## Osmotically-inducible protein Y (osmY) in Escherichia coli

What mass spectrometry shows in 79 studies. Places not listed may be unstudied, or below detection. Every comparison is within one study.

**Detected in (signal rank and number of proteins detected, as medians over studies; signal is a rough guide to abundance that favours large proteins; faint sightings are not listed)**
• biofilm [rank 18 of 2100 (2 studies, 12 to 24)]
• cultured cells (Escherichia coli with Escherichia phage hildybeyeler) [rank 51 of 2400 (1 study)]
• adhered cells [rank 140 of 1000 (1 study)]
• cultured cells [rank 270 of 1600 (63 studies, middle half 120 to 500)]
• cultured cells (Escherichia coli with Eggerthella lenta) [rank 370 of 1300 (1 study)]
• cultured cells (Escherichia coli with Escherichia virus T7) [rank 630 of 2700 (1 study)]
• cultured cells (Escherichia coli with Piromyces finnis) [rank 650 of 1600 (1 study)]

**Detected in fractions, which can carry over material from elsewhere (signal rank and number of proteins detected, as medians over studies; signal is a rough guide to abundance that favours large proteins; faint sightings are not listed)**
• cultured cells, Tris-soluble fraction [rank 36 of 830 (1 study)]
• cultured cells, biomineralized gold nanoparticles [rank 21 of 230 (1 study)]
• cultured cells, cell surface [rank 40 of 700 (1 study)]
• cultured cells, outer membrane vesicles [rank 24 of 210 (1 study)]
• cultured cells, insoluble fraction [rank 130 of 2100 (1 study)]
• cultured cells, protein aggregates [rank 140 of 2400 (1 study)]
• colony biofilm, outer membrane and extracellular matrix [rank 73 of 610 (1 study)]
• cultured cells, extracellular vesicles [rank 96 of 660 (2 studies, 95 to 98)]
• cultured cells, soluble fraction [rank 180 of 2100 (1 study)]
• culture medium (Escherichia phage lambda with Escherichia coli) [rank 160 of 1500 (1 study)]
• cultured cells, OOPS interphase [rank 220 of 1100 (1 study)]
• cultured cells, 20S particles [rank 310 of 1100 (1 study)]

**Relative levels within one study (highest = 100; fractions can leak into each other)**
• fractions of cultured cells: Tris-soluble fraction 100, Tris/Triton X-100-soluble fraction 9

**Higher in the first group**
• Escherichia coli K-12 cells; editing-deficient IleRS vs wild-type IleRS, both with clpB deletion and norvaline added: 1.6-fold (n=4)
• Escherichia coli K-12 cells; valine added vs no addition, editing-deficient IleRS with clpB deletion: 1.7-fold (n=4)
• Escherichia coli K-12 cells; norvaline added vs no addition, editing-deficient IleRS with clpB deletion: 2.1-fold (n=4)
• Escherichia coli K-12 cells; valine added vs no addition, editing-deficient IleRS: 1.7-fold (n=4)
• Escherichia coli K-12 cells; norvaline added vs no addition, editing-deficient IleRS: 1.9-fold (n=4)
• uropathogenic Escherichia coli CFT073 cells grown in MOPS glucose minimal medium; fur ryhB double deletion vs wild type, anaerobic growth: 1.8-fold (n=3)
• Escherichia coli K-12 DH5α cells grown in M9LB medium; exponential phase vs lag phase: 2.1-fold (n=3)
• OOPS interphase (protein-RNA adducts) from UV-cross-linked Escherichia coli K-12 DH5α cells grown in M9LB medium; exponential phase vs lag phase: 1.8-fold (n=3)
• Escherichia coli ATCC 25922 grown to early stationary phase in Mueller-Hinton broth; nitroxoline-resistant mutant M7 vs wild type: 1.8-fold (n=4)
• Escherichia coli clinical isolate FI14 cultures in LB medium; recA deletion vs wild type, both treated with ciprofloxacin: 1.8-fold (n=6)
• Escherichia coli BW25113 cells grown in M9 minimal medium; argR deletion vs wild type, both in glucose plus L-arginine: 2-fold (n=3)

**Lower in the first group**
• biofilms of Escherichia coli variant TMN_2 derived from strain Ec1655 vs biofilms of Escherichia coli strain Ec1655; TMN-selected variant TMN_2 vs parental strain, both water controls: 1.7-fold (n=4)
• Escherichia coli MG1655 cells grown in LB; dnaKJ deletion vs wild type: 1.7-fold (n=2)
• Escherichia coli MG1655 cells grown in LB; dnaKJ and lon deletion vs wild type: 2.5-fold (n=2)
• Escherichia coli W3110 Δrha cells carrying a rhamnose-inducible expression vector, grown in LB; periplasmic hGH production (DsbA signal peptide) vs empty vector: quantified only in empty vector (n=3)
• Escherichia coli W3110 Δrha cells carrying a rhamnose-inducible expression vector, grown in LB; periplasmic hGH production (OmpA signal peptide) vs empty vector: quantified only in empty vector (n=3)
• Escherichia coli W3110 Δrha cells carrying a rhamnose-inducible expression vector, grown in LB; periplasmic hGH production (PhoA signal peptide) vs empty vector: quantified only in empty vector (n=3)
• Escherichia coli K-12 cells growing in LB; 90 min outgrowth vs stationary phase (0 min): 1.8-fold (n=2)
• Escherichia coli K-12 DH5α cells grown in M9LB medium; early stationary phase vs exponential phase: 1.6-fold (n=3)
• OOPS interphase (protein-RNA adducts) from UV-cross-linked Escherichia coli K-12 DH5α cells grown in M9LB medium; early stationary phase vs exponential phase: 2.1-fold (n=3)
• Escherichia coli K-12 MG1655 cells grown in Gutnick minimal medium and nitrogen-starved for 24 h; hfq deletion vs wild type: 6.4-fold (n=3)
• Escherichia coli K-12 MG1655 cultures; 5x rnpA49 amplification vs rnpA49 parent, both at 40 C: 1.4-fold (n=2)
• Escherichia coli BW25113 cells grown anaerobically in LB with nitrate; tusA deletion vs wild type: 15-fold (n=3)
• Escherichia coli BW25113 cells grown anaerobically in LB with nitrate; mnmA deletion vs wild type: 8.1-fold (n=3)
• engineered formatotrophic Escherichia coli K4 strains carrying the mevalonate pathway plasmid; evolved K4Me1 vs K4e parental strain, during mevalonate production: 2-fold (n=4)
• engineered formatotrophic Escherichia coli K4 strains carrying the mevalonate pathway plasmid; evolved K4Me2 vs K4e parental strain, during mevalonate production: 4.3-fold (n=4)
• engineered formatotrophic Escherichia coli K4 strains; evolved K4Me1 vs K4e parental strain: 1.6-fold (n=3)
• engineered formatotrophic Escherichia coli K4 strains; evolved K4Me2 vs K4e parental strain: 2-fold (n=3)
• Escherichia coli BLR(DE3) cells grown in Luria Bertani broth; stationary phase (22 h) vs exponential phase (3 h): 10-fold (n=5)

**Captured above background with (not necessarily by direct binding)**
• avidin pull-downs from Escherichia coli K12 cells; XP probe pull-down vs DMSO without probe: 4.2-fold (n=4)
• probe-labelled proteins enriched from live Escherichia coli K12 ΔpdxJ cells; PL7 probe enrichment vs DMSO: 2.3-fold (n=3)
• probe-labelled proteins enriched from live Escherichia coli K12 ΔpdxJ cells; PL10 probe enrichment vs DMSO: 2.7-fold (n=3)
• soluble lysate of Escherichia coli on Ni-NTA columns; Resc4 pull-down vs column without bait: quantified only in Resc4 bait (n=2)

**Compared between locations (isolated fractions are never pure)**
• Escherichia coli K-12 MG1655 cells grown in LB to early stationary phase; Tris/Triton X-100-soluble fraction vs Tris-soluble fraction: 7.8-fold lower (n=3)
• Escherichia coli cultured cells; outer membrane vesicles vs parent whole bacteria: 4.6-fold higher (n=3)